intein-containing protein (SP_0871) in Streptococcus pneumoniae

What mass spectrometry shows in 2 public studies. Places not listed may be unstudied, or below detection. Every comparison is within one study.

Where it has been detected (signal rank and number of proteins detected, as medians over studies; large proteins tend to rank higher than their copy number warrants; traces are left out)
* cultured cells [rank 240 of 1100 (2 studies, 200 to 270)]

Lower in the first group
* Streptococcus pneumoniae strain BHN100 cultured to exponential phase; in vivo-mimicking metal medium (IVM-CDM) vs standard CDM: 2.1x (n=3)
* Streptococcus pneumoniae strain BHN418 cultured to exponential phase; in vivo-mimicking metal medium (IVM-CDM) vs standard CDM: 2x (n=3)